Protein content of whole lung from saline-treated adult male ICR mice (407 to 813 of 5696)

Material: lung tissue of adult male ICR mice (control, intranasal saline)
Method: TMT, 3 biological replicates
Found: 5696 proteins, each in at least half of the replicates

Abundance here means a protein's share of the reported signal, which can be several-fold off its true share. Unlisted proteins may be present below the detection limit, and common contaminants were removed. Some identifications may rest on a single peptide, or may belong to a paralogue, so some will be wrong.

Gene name,Accession,Share (%)
Uqcrq,Q9CQ69,0.038
Vamp2,P63044,0.038
Des,P31001,0.038
Arpc2,Q9CVB6,0.038
Snx6,Q6P8X1,0.038
Pgrmc2,Q80UU9,0.038
Oxct1,Q9D0K2,0.038
Dctn3,Q9Z0Y1,0.038
Acadm,P45952,0.038
Cnpy2,Q9QXT0,0.038
Thbd,P15306,0.038
Cyp2f2,P33267,0.037
Dlst,Q9D2G2,0.037
Septin7,O55131,0.037
Pafah1b1,P63005,0.037
Lmnb1,P14733,0.037
Gpd1l,Q3ULJ0,0.037
Eif4a2,P10630,0.037
Plec,Q9QXS1,0.037
Exoc8,Q6PGF7,0.037
Casp6,O08738,0.037
Cox6c,Q9CPQ1,0.037
Eef1g,Q9D8N0,0.037
Rin3,P59729,0.037
Snx12,O70493,0.037
Rala,P63321,0.037
Uso1,Q9Z1Z0,0.037
Rps11,P62281,0.037
Ckap4,Q8BMK4,0.037
Rpl10a,P53026,0.037
Bpgm,P15327,0.037
Gyg1,Q9R062,0.036
Gmfb,Q9CQI3,0.036
Rras,P10833,0.036
Adh5,P28474,0.036
Atp1a2,Q6PIE5,0.036
Clu,Q06890,0.036
Kctd10,Q922M3,0.036
Rpsa,P14206,0.036
Cct4,P80315,0.036
Hyi,Q8R1F5,0.036
Tubb5,P99024,0.036
Khdrbs1,Q60749,0.035
Gpx3,P46412,0.035
Rpl21,O09167,0.035
Cyp2b10,P12791,0.035
Itga1,Q3V3R4,0.035
C1qbp,O35658,0.035
Myo1b,P46735,0.035
Hnrnpa1,P49312,0.035
Ppl,Q9R269,0.035
Pdia4,P08003,0.035
Rps24,P62849,0.035
Tbc1d10a,P58802,0.035
Rps3a,P97351,0.035
Ddx5,Q61656,0.035
Emp2,O88662,0.035
Psmb1,O09061,0.035
Srsf1,Q6PDM2,0.035
Atl3,Q91YH5,0.035
Dnajb4,Q9D832,0.034
Pdcd6ip,Q9WU78,0.034
Pgrmc1,O55022,0.034
Ubr4,A2AN08,0.034
Tspo,P50637,0.034
Cox6b1,P56391,0.034
Pcna,P17918,0.034
Rpl12,P35979,0.034
Glrx,Q9QUH0,0.034
Ppib,P24369,0.034
Rock2,P70336,0.034
Capns1,O88456,0.034
Podxl,Q9R0M4,0.034
Rab14,Q91V41,0.034
Coro1b,Q9WUM3,0.034
Pc,Q05920,0.034
Pkp2,Q9CQ73,0.034
Mug1,P28665,0.034
Naxe,Q8K4Z3,0.034
Apcs,P12246,0.034
Rpl37,Q9D823,0.034
Nt5c,Q9JM14,0.034
Plvap,Q91VC4,0.034
Gnb1,P62874,0.033
Ralb,Q9JIW9,0.033
Atp5po,Q9DB20,0.033
Fga,E9PV24,0.033
Dars1,Q922B2,0.033
Nqo1,Q64669,0.033
Akr1a1,Q9JII6,0.033
Ppp1ca,P62137,0.033
Lama4,P97927,0.033
Wars1,P32921,0.033
Apex1,P28352,0.033
Atp6v1h,Q8BVE3,0.033
Dhrs7,Q9CXR1,0.033
Mtco2,P00405,0.033
Lama3,Q61789,0.033
Prps1,Q9D7G0,0.033
Acadvl,P50544,0.033
Rps10,P63325,0.033
Clec14a,Q8VCP9,0.033
Fermt3,Q8K1B8,0.033
Ptpn23,Q6PB44,0.033
Cox7c,P17665,0.032
Mylk,Q6PDN3,0.032
Psmb4,P99026,0.032
Cav2,Q9WVC3,0.032
Zyx,Q62523,0.032
Purb,O35295,0.032
Cfh,P06909,0.032
Add1,Q9QYC0,0.032
Adk,P55264,0.032
Slc1a5,P51912,0.032
Septin2,P42208,0.032
Cdh1,P09803,0.032
Hdgf,P51859,0.032
Fgf1,P61148,0.032
Rps16,P14131,0.032
Pkm,P52480,0.032
Arpc3,Q9JM76,0.032
Pabpc1,P29341,0.032
Lamc1,P02468,0.032
Fnta,Q61239,0.032
Ddost,O54734,0.032
Ptpn1,P35821,0.032
Ahsa1,Q8BK64,0.032
Elavl1,P70372,0.032
Prkcsh,O08795,0.031
Npc2,Q9Z0J0,0.031
Apoc3,P33622,0.031
Arl8a,Q8VEH3,0.031
Prkaca,P05132,0.031
St13,Q99L47,0.031
Nop56,Q9D6Z1,0.031
Qki,Q9QYS9,0.031
Cox5a,P12787,0.031
Ocln,Q61146,0.031
Ppp1r7,Q3UM45,0.031
Icam1,P13597,0.031
Rab9a,Q9R0M6,0.031
Pde5a,Q8CG03,0.031
Cct7,P80313,0.031
Hadh,Q61425,0.031
Gbp2,Q9Z0E6,0.031
Prdx5,P99029,0.031
Hadhb,Q99JY0,0.031
Rps18,P62270,0.031
Naca,P70670,0.031
Adipoq,Q60994,0.03
Cotl1,Q9CQI6,0.03
Hopx,Q8R1H0,0.03
Ube2v1,Q9CZY3,0.03
Scel,Q9EQG3,0.03
Hadha,Q8BMS1,0.03
Aldh6a1,Q9EQ20,0.03
Pura,P42669,0.03
Rab3d,P35276,0.03
Dync1li1,Q8R1Q8,0.03
Cnn1,Q08091,0.03
Gnb2,P62880,0.03
Cdv3,Q4VAA2,0.03
Mcam,Q8R2Y2,0.03
Rps15a,P62245,0.03
Fabp4,P04117,0.03
Pfdn2,O70591,0.03
Pacsin2,Q9WVE8,0.03
Copa,Q8CIE6,0.03
Xdh,Q00519,0.03
Prelp,Q9JK53,0.03
Stk24,Q99KH8,0.03
Actr1a,P61164,0.03
Hpcal1,P62748,0.03
Eif4a1,P60843,0.03
Hsd17b4,P51660,0.03
Hprt1,P00493,0.03
Krt18,P05784,0.03
Mup1,P11588,0.03
Gpx4,O70325,0.03
Ccdc6,D3YZP9,0.03
Myof,Q69ZN7,0.03
QNG1,G3X8U3,0.029
Abi1,Q8CBW3,0.029
Tap1,P21958,0.029
Sub1,P11031,0.029
Psma5,Q9Z2U1,0.029
Stip1,Q60864,0.029
Gsr,P47791,0.029
Cds2,Q99L43,0.029
Psmd4,O35226,0.029
Ppp3ca,P63328,0.029
Prkar2a,P12367,0.029
Aco2,Q99KI0,0.029
Yars1,Q91WQ3,0.029
Impa1,O55023,0.029
Rpl18,P35980,0.029
S100a8,P27005,0.029
U2af2,P26369,0.029
Rps6,P62754,0.029
Rpl34,Q9D1R9,0.029
Arpc1b,Q9WV32,0.029
Uqcrfs1,Q9CR68,0.029
Hnrnpd,Q60668,0.029
Rars1,Q9D0I9,0.029
Tcp1,P11983,0.028
Acsl5,Q8JZR0,0.028
Rpl18a,P62717,0.028
Itih1,Q61702,0.028
Mgll,O35678,0.028
Myadm,O35682,0.028
Ephx1,Q9D379,0.028
Lasp1,Q61792,0.028
Nolc1,E9Q5C9,0.028
Rpl8,P62918,0.028
Rad23b,P54728,0.028
Hspg2,Q05793,0.028
Por,P37040,0.028
Abcf2,Q99LE6,0.028
Snap23,O09044,0.028
Cyp4b1,Q64462,0.028
Cbx3,P23198,0.028
Cstb,Q62426,0.028
Mbnl1,Q9JKP5,0.028
Coro1a,O89053,0.028
Gstt3,Q99L20,0.028
Thrap3,Q569Z6,0.028
Cd151,O35566,0.028
Picalm,Q7M6Y3,0.028
Agrn,A2ASQ1,0.028
Ugp2,Q91ZJ5,0.028
Cltb,Q6IRU5,0.028
Gatd3,Q9D172,0.028
Rplp1,P47955,0.028
Immt,Q8CAQ8,0.027
Hibadh,Q99L13,0.027
Cat,P24270,0.027
Nap1l1,P28656,0.027
Dctn2,Q99KJ8,0.027
Nipsnap1,O55125,0.027
Acot1,O55137,0.027
Inpp5k,Q8C5L6,0.027
Dynll1,P63168,0.027
Mif,P34884,0.027
Mat2a,Q3THS6,0.027
Fh,P97807,0.027
Rpl26,P61255,0.027
Ighg2b,P01867,0.027
Pfkp,Q9WUA3,0.027
Slc43a3,A2AVZ9,0.027
Ube2l3,P68037,0.027
Rps5,P97461,0.027
Cdh5,P55284,0.027
Tra2b,P62996,0.027
Vapa,Q9WV55,0.027
Camp,P51437,0.027
Dnajc7,Q9QYI3,0.026
Tmx3,Q8BXZ1,0.026
Sypl1,O09117,0.026
Atp5pf,P97450,0.026
Tgfbi,P82198,0.026
Chi3l1,Q61362,0.026
Sh3glb1,Q9JK48,0.026
Gmfg,Q9ERL7,0.026
Lman2,Q9DBH5,0.026
Gnaq,P21279,0.026
Crk,Q64010,0.026
Cwc15,Q9JHS9,0.026
Tuba3a,P05214,0.026
Vars1,Q9Z1Q9,0.026
Kdsr,Q6GV12,0.026
Snrpd3,P62320,0.026
Rpl28,P41105,0.026
Ist1,Q9CX00,0.026
Map4,P27546,0.026
Skp1,Q9WTX5,0.026
Ergic1,Q9DC16,0.026
Cct6a,P80317,0.026
Phb1,P67778,0.026
Kif5b,Q61768,0.026
Pygl,Q9ET01,0.026
Ace,P09470,0.026
Lamb2,Q61292,0.026
Eif4a3,Q91VC3,0.026
Nudc,O35685,0.026
Eif3h,Q91WK2,0.026
Lemd2,Q6DVA0,0.025
Mob1b,Q8BPB0,0.025
Atox1,O08997,0.025
Mpo,P11247,0.025
Twf1,Q91YR1,0.025
Twf2,Q9Z0P5,0.025
Ndufa4,Q62425,0.025
Rpl31,P62900,0.025
Cyp2b19,O55071,0.025
Itga8,A2ARA8,0.025
Fhod1,Q6P9Q4,0.025
Reep5,Q60870,0.025
Esyt1,Q3U7R1,0.025
Rad21,Q61550,0.025
Vapb,Q9QY76,0.025
Rpl38,Q9JJI8,0.025
Akr1b7,P21300,0.025
Rps23,P62267,0.025
Stx11,Q9D3G5,0.025
M6pr,P24668,0.025
Pdlim2,Q8R1G6,0.025
Myo1d,Q5SYD0,0.025
Entpd1,P55772,0.025
Srsf4,Q8VE97,0.025
Rpl5,P47962,0.025
Get3,O54984,0.025
Isg15,Q64339,0.025
Psma2,P49722,0.025
Eml2,Q7TNG5,0.025
Tspan8,Q8R3G9,0.025
Sqor,Q9R112,0.025
H2-Aa,P04227,0.025
Tbca,P48428,0.025
Rer1,Q9CQU3,0.025
Tnks1bp1,P58871,0.025
Sfxn3,Q91V61,0.025
Idh2,P54071,0.025
Cope,O89079,0.025
Pdcd10,Q8VE70,0.025
Fubp1,Q91WJ8,0.025
Tjp2,Q9Z0U1,0.024
Slc5a4a,Q9ET37,0.024
Sepsecs,Q6P6M7,0.024
Selenof,Q9ERR7,0.024
Ctnnb1,Q02248,0.024
Pdhb,Q9D051,0.024
Tmod1,P49813,0.024
Cygb,Q9CX80,0.024
Ap2a2,P17427,0.024
Cpox,P36552,0.024
Ptbp1,P17225,0.024
Rab27a,Q9ERI2,0.024
Mtpn,P62774,0.024
Cd81,P35762,0.024
Serpina1b,P22599,0.024
Dpm1,O70152,0.024
Hnrnpl,Q8R081,0.024
Rbmx,Q9WV02,0.024
Gpx7,Q99LJ6,0.024
Set,Q9EQU5,0.024
Rpl7a,P12970,0.024
Arpin,Q9D0A3,0.024
Dpp3,Q99KK7,0.024
Echs1,Q8BH95,0.024
Clta,O08585,0.024
Aco1,P28271,0.024
Etf1,Q8BWY3,0.024
Spr,Q64105,0.024
Slc25a24,Q8BMD8,0.024
Aox3,G3X982,0.024
Parvb,Q9ES46,0.024
Lima1,Q9ERG0,0.024
Lpp,Q8BFW7,0.024
Atp5f1c,Q91VR2,0.024
Vdac3,Q60931,0.024
Niban2,Q8R1F1,0.024
Snrpg,P62309,0.024
Rpl27,P61358,0.024
Cnn3,Q9DAW9,0.023
Elmo1,Q8BPU7,0.023
Col4a1,P02463,0.023
Srpk1,O70551,0.023
Cox5b,P19536,0.023
Clic3,Q9D7P7,0.023
Rab35,Q6PHN9,0.023
Gspt1,Q8R050,0.023
Lamb3,Q61087,0.023
Cdipt,Q8VDP6,0.023
Atp5f1e,P56382,0.023
Chia,Q91XA9,0.023
Psmc5,P62196,0.023
Timp1,P12032,0.023
Psmc1,P62192,0.023
Uqcrc1,Q9CZ13,0.023
Nono,Q99K48,0.023
Ctbp1,O88712,0.023
Pea15,Q62048,0.023
Abr,Q5SSL4,0.023
H1-5,P43276,0.023
Atp6v1e1,P50518,0.023
Mprip,P97434,0.023
Lypla2,Q9WTL7,0.023
Lsm7,Q9CQQ8,0.023
Ccz1,Q8C1Y8,0.023
Atp5pb,Q9CQQ7,0.023
Vcam1,P29533,0.023
Rps4x,P62702,0.023
Pgm1,Q9D0F9,0.023
Nampt,Q99KQ4,0.023
Txndc17,Q9CQM5,0.023
Rpl29,P47915,0.023
Mthfd1,Q922D8,0.023
Dnaja2,Q9QYJ0,0.023
Ube2d3,P61079,0.023
Arl6ip5,Q8R5J9,0.023
Csad,Q9DBE0,0.023
Sptb,P15508,0.023
Cmtm4,Q8CJ61,0.023
Calu,O35887,0.023
Lnpep,Q8C129,0.023
Rbck1,Q9WUB0,0.023
Arrb1,Q8BWG8,0.023